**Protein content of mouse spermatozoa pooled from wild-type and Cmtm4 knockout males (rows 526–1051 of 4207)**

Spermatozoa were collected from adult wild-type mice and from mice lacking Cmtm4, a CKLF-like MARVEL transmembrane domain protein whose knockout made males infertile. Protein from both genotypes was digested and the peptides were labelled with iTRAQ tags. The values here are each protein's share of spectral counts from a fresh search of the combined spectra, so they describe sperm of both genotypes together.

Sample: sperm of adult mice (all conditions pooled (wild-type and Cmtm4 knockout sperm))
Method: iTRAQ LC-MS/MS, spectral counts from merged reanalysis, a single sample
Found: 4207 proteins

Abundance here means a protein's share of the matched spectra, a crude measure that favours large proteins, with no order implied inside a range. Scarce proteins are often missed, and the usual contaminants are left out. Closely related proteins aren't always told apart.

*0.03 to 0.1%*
Abcd3; Abcg2; Abhd10; Abhd16a; Acad10; Acad8; Acadl; Acadm; Acads; Acat2; Ace3; Actl7a; Adam1b; Adam5; Adgrg2; Afg3l2; Agpat3; Agr2; Ahcy; Aifm1; Ak8; Ak9; Alad; Aldh7a1; Anxa11; Ap2b1.
Apmap; Arcn1; Armc12; Ass1; Atl3; Atp5mf; Atp5pf; Atp6v0a1; Atp6v0d1; Atp8b3; BC048507; Bpnt1; C1qbp; C3; Ca2; Ca3; Cad; Cap1; Capg; Cat; Catsperb; Cbr4; Cby2; Ccdc183; Ccdc200; Ccdc39.
Ccdc40; Ccdc81; Cd109; Ces5a; Cfap107; Cfap161; Cfap210; Cfap44; Cfap53; Cfap77; Cfl1; Chchd3; Chchd6; Chid1; Cisd1; Ckb; Clic1; Copb1; Copg1; Cpq; Cpt1a; Cpt1b; Crip1; Csnk2b; Ctnna1; Ctnnb1.
Ctnnd1; Ctsh; Cyb5a; Cyb5b; Cyc1; Cyp51a1; Ddb1; Ddx1; Ddx3x; Decr1; Defb22; Dhx9; Dnah12; Dnajb11; Dnajc11; Dstn; Dynlrb2; Ech1; Eci1; Ehd2; Ehhadh; Emc1; Erap1; Esyt1; Etfdh; Fam20b.
Farsb; Fkbp2; Flnb; Fmo2; Garin4; Gatd3; Gcnt4; Gdi2; Glb1; Gm1110; Gm4984; Gm6793; Gna11; Gnai2; Gnas; Gnb2; Got1; Grhpr; Grn; Gstk1; Gstp1; Gstt3; H1-3; H2-D1; H2ac4; H6pd.
Hacd3; Hadh; Hexb; Hmox2; Hnrnpa2b1; Hnrnpk; Hspa1b; Hspb9; Htra2; Huwe1; Hyal5; Hydin; Iars1; Ide; Ilvbl; Impa1; Isoc2a; Itm2b; Ivd; L2hgdh; Lars1; Lcn2; Lcn5; Lmnb2; Lrba; Lss.
Lta4h; Lypd4; Lyzl6; Mccc1; Mccc2; Mecr; Mia3; Mlec; Mmut; Mroh1; Ms4a14; Mtx2; Muc5b; Mvp; Myl12b; Myo1c; Myo5b; Nagk; Napa; Nars1; Naxe; Ncl; Ndufa8; Ndufab1; Ndufaf2; Ndufb10.
Ndufs6; Nsf; Nsfl1c; Nup155; Nup93; ODAD3; Oplah; Oxsm; Pabpc1; Pcbp1; Pcca; Pccb; Pdia5; Pdzk1; Pebp4; Pfkl; Pfn1; Pgam1; Pgam5; Pgap1; Pgk1; Pgls; Plbd2; Pmpca; Ppa2; Ppp2cb.
Ppt1; Prdx2; Prdx3; Prep; Prodh; Prpf8; Prps1; Prss21; Prss46; Psma5; Psma8; Psmb1; Psmb2; Psmb3; Psmb4; Psmb6; Psmc1; Psmc4; Psmd12; Psmd13; Psmd7; Pygb; Qars1; Rab18; Rab5c; Rab6a.
Rab7a; Ranbp17; Rhoa; Ribc1; Ribc2; Ropn1l; Rpl10a; Rpl3; Rpl5; Rplp0; Rps12; Rps19; Rps2; Rps21; Rps5; Rps6; Rps9; Rrbp1; Rsph3a; Satl1; Sdf2l1; Sec11a; Sec22b; Sec23ip; Septin4; Septin7.
Serpina3k; Sfxn3; Shmt1; Slc16a7; Slc25a1; Slc25a13; Slc27a1; Slc2a5; Slc4a1; Smcp; Snrnp200; Snx1; Sort1; Spa17; Spag11b; Spag17; Spam1; Spata31d1d; Spata31h1; Spmap2; Ssr4; Stip1; Suclg2; Surf4; Tagln2; Tex55.
Thop1; Tm9sf1; Tm9sf3; Tmed2; Tmed4; Tmed7; Tpr; Tuba1a; Tubb5; Ugp2; Uqcrq; Usp5; Vat1; Vcl; Vps13a; Wdr1; Wfdc15b; Xpnpep1.

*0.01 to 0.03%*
4930519F16Rik; Aars1; Abhd2; Acbd7; Acot7; Actr3; Adam2; Adam3; Adam6a; Adh1; Ahnak; Akr1c19; Aldh1a7; Aldh5a1; Alg2; Amdhd2; Amt; Ap1g1; Apeh; Apool; Arf1; Arhgap1; Arhgdia; Arl1; Armc3; Armt1; Art3.
Atp13a1; Atp5if1; Atp5mg; Atp6v1e2; B4galnt1; Banf1; Basp1; Bcap31; Blmh; Bphl; C2cd6; Capn1; Cbs; Ccdc27; Ccdc47; Cdc42; Cfap126; Cfap20; Cfap276; Clpp; Comt; Copg2; Cops4; Cotl1; Csnk1a1; Csnk1g2; Csnk2a1.
Cstdc2; Ctsb; Cutc; Cylc2; Dbi; Ddx39b; Dhrs1; Dhx15; Dnajb13; Dnajc13; Dpm1; Dtymk; Dysf; Eef1b; Eef1d; Eftud2; Eif3a; Eif3b; Eif3c; Eif3l; Enkur; Enpp1; Entpd2; Epcam; Ephx1; Ephx2; Eqtn.
Fads1; Fads2; Fhl1; Fkbp4; Fn1; Fscn3; Galnt1; Gas8; Gfpt1; Gldc; Glipr1l1; Glod4; Gm61592; Gorasp2; Gpd1; Gstm6; H2-K1; H2bc4; H3f4; Hdlbp; Hnrnpf; Hnrnpl; Hsd17b10; Hsd17b12; Insl6; Ipo5; Itgb1.
Itpr3; Kif5b; Kif9; Kpnb1; Lamp2; Lancl1; Lclat1; Lrp2; Lrrc23; Lyzl1; Magt1; Mlf1; Mns1; Mthfd1; Myo1d; Nadk2; Naga; Nans; Nbas; Ncln; Ndufa13; Ndufa5; Ndufb4; Ndufb7; Ndufb9; Ndufs5; Nfs1.
Nherf1; Nipsnap3b; Nit1; Nlrx1; Nme2; Nme8; Nono; Npepps; Nsun4; Padi2; Pate13; Pcmt1; Pdcd6ip; Pfn3; Phpt1; Pitrm1; Pla2g6; Plin3; Plxnb2; Ppm1a; Ppp4r1; Prdx6b; Preb; Prmt5; Prpsap2; Prss39; Psat1.
Psma2; Psmb7; Psmd5; Ptchd3; Pycr2; Probable isocitrate dehydrogenase [NAD] gamma 2, mitochondrial (Q8BPC6); Rad23b; Ran; Rgs22; Rida; Rpl11; Rpl12; Rpl15; Rpl18; Rpl32; Rpl7; Rpl8; Rplp2; Rps15a; Rps16; Rsph14; RTRAF; Sars1; Saxo5; Sec13; Sec61a1; Septin10.
Septin12; Sfxn1; Slc25a20; Snx5; Spaca5; Spag8; Spata20; Spem3; Spmip5; Spmip9; Srp68; Srprb; Stoml2; Stub1; Stx12; Tagln; Tbl2; Tektip1; Tgm2; Tmed3; Tmed9; Txn; Txndc2; Uba6; Ubxn11; Ugt1a6; Uqcrh.
Uso1; Usp9x; Vamp3; Vapa; Vwa8; Wdr64.